A0A0D9SE10 – WD40 repeat-containing protein SMU1 in Chlorocebus sabaeus

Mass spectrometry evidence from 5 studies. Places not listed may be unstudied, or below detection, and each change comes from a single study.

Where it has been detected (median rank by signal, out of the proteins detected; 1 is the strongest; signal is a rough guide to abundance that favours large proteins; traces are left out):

Vero E6 cells (Chlorocebus sabaeus with Severe acute respiratory syndrome coronavirus 2): rank 1300 of 4300 (4 studies, 530 to 2900)
COS-7 cells: rank 1900 of 7900 (1 study)
Vero E6 cells: rank 1600 of 5100 (2 studies, 480 to 2600)